== Ig-like domain-containing protein (AABR07065782.1), Rattus norvegicus ==

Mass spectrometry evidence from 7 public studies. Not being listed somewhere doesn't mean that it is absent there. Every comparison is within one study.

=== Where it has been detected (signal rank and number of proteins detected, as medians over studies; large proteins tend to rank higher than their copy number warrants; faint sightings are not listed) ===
* intestinal fluid — #170 of 480 (1 study)
* bronchoalveolar lavage fluid — #330 of 1100 (1 study)
* saliva — #210 of 360 (1 study)
* urine — #670 of 1900 (1 study)
* cerebrospinal fluid — #500 of 990 (1 study)

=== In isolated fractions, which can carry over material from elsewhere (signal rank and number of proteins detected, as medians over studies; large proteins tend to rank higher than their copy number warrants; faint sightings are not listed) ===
* blood plasma, depleted of abundant proteins — #210 of 2900 (2 studies, 50 to 370)